**Atg4a (Cysteine protease ATG4A) in Mus musculus**

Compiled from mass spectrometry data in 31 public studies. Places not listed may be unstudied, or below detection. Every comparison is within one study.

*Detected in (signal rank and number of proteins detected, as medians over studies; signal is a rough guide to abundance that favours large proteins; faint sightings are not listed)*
* calvarial osteoblasts: no. 1600 of 4800 (1 study)
* sperm: no. 2300 of 4600 (2 studies, 2000 to 2700)
* soleus muscle: no. 2600 of 4800 (1 study)
* mini-oocytes: no. 3100 of 6000 (1 study)
* skeletal muscle: no. 2600 of 4200 (4 studies, 1700 to 3100)
* gastrocnemius muscle: no. 2800 of 4700 (2 studies, 2400 to 3200)
* gonadal white adipocytes: no. 3800 of 7600 (1 study)
* bone marrow-derived macrophages: no. 3900 of 7200 (2 studies, 2700 to 5000)
* liver: no. 4000 of 6700 (4 studies, 2800 to 4200)
* N9 microglia: no. 4000 of 6300 (1 study)
* embryonic fibroblasts: no. 4700 of 7700 (1 study)
* CD8+ T cells: no. 4900 of 7900 (1 study)
* cortical astrocytes: no. 4500 of 6500 (1 study)
* spleen: no. 5400 of 8700 (2 studies, 4900 to 5800)
* BV-2 cells: no. 5600 of 8100 (1 study)

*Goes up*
* TLR9 ligand added vs none, in wild-type B cells stimulated with anti-IgM and anti-CD40 [splenic CD23+ B cells from mice, purified and stimulated in vitro]: 4-fold (n=4)
* TLR9 ligand added vs none, in Rock1 knockout B cells stimulated with anti-IgM and anti-CD40 [splenic CD23+ B cells from mice, purified and stimulated in vitro]: 4.6-fold (n=4)
* LPS (24 h) vs untreated, in Kdm5b knockout cells [immortalized adult-derived mouse microglial (IMG) cells]: 1.7-fold (n=3)
* advanced NASH (fibrotic) vs normal [liver of mice]: 1.8-fold (n=8)
* hepatocyte-specific Atg7 knockout vs control [cytoplasmic fraction of livers from 3-month-old C57BL/6 mice]: 4.1-fold
* hepatocyte Atg7 knockout with p62 S351A vs control [cytoplasmic fraction of livers from 3-month-old C57BL/6 mice]: 2.7-fold
* Ndufs4 knockout vs non-targeting control [allograft tumors of mouse melanoma cells grown in C57BL/6 mice]: 1.3-fold (n=4)
* 4F mini-oocytes (day 21) vs in vivo fully grown oocytes [oocyte-like cells (mini-oocytes) induced in culture from mouse embryonic stem cells vs fully grown oocytes collected from ovaries of mice]: 2.4-fold (n=3)
* beta-cell Vps41 knockout vs floxed control [pancreatic islets of female mice]: 2.7-fold (n=3)

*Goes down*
* p62 T352A knock-in vs p62 wild type, both with hepatocyte Atg7 knockout [cytoplasmic fraction of livers from 3-month-old C57BL/6 mice]: 2.1-fold
* low arginine vs normal arginine medium, both with DMSO [mouse MBEC4 brain microvascular endothelial cells]: 1.7-fold (n=3)
* cerulein-induced acute pancreatitis vs sham [pancreas of mice]: 1.5-fold (n=6)
* 4 weeks vs 1 week of age [spleen of C57BL/6J mice]: 1.6-fold (n=10)

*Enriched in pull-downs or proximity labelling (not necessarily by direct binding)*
* 10 µM sterculic acid vs vehicle, no LPS [streptavidin pull-downs of biotin-tetrazine clicked proteins from mouse DC2.4 dendritic cells]: 2.2-fold (n=3)